Rattus norvegicus Wnk2, non-specific serine/threonine protein kinase

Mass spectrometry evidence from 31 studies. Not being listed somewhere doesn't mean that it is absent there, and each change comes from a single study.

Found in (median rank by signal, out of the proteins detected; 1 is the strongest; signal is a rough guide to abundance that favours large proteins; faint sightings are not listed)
- neurointermediate lobe of pituitary; #1600 of 7400 (2 studies, 810 to 2400)
- frontal cortex; #1500 of 5800 (2 studies, 1100 to 1900)
- medial prefrontal cortex; #1600 of 4500 (1 study)
- INS-1E cells; #2500 of 10000 (1 study)
- cerebellum molecular layer; #1800 of 5100 (1 study)
- spinal cord; #2100 of 6700 (2 studies)
- cerebellar white matter; #1800 of 4900 (1 study)
- PC12 cells; #1600 of 3900 (1 study)
- cortical neurons; #1800 of 4700 (1 study)
- medial amygdala; #1900 of 4500 (1 study)
- hippocampus; #2500 of 6800 (4 studies, 2300 to 3000)
- heart; #2400 of 6400 (3 studies, 500 to 3000)
- cerebral cortex; #2300 of 3900 (1 study)
- nucleus accumbens; #3000 of 5900 (2 studies, 2400 to 3700)
- neocortex; #2300 of 3300 (1 study)
- brain; #2600 of 3900 (3 studies, 2200 to 3000)
- heart left ventricle; #2700 of 3900 (1 study)
- left ventricle; #3200 of 5400 (1 study)
- right ventricle; #3300 of 5300 (1 study)
- submandibular gland; #3100 of 4700 (1 study)
- right atrium; #3500 of 5700 (1 study)
- cardiomyocytes; #3400 of 5500 (1 study)
- left atrium; #3500 of 5600 (1 study)
- bone marrow mesenchymal stromal cells; #4900 of 7300 (1 study)

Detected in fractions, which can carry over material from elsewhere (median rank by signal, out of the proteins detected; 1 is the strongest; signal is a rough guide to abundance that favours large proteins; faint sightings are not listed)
- frontal cortex, synaptosomes; #970 of 6700 (1 study)
- INS-1E cells, cytoplasm; #1200 of 6800 (1 study)

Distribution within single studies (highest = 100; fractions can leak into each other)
- fractions of INS-1E cells: cytoplasm 100, whole 35, membranes 8, nucleus 7

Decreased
- thapsigargin 200 nM (24 h) vs untreated [rat INS-1E insulinoma cells]: 1.4-fold (n=2)
- Tbx18 transduction vs GFP transduction [neonatal rat ventricular myocytes in culture]: 1.3-fold (n=5)

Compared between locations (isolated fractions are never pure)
- cytoplasm vs total lysate [Rattus norvegicus INS-1E cells]: 2.2-fold higher (n=3)
- membrane fraction vs total lysate [Rattus norvegicus INS-1E cells]: 5.1-fold lower (n=3)
- nucleus vs total lysate [Rattus norvegicus INS-1E cells]: 4.9-fold lower (n=3)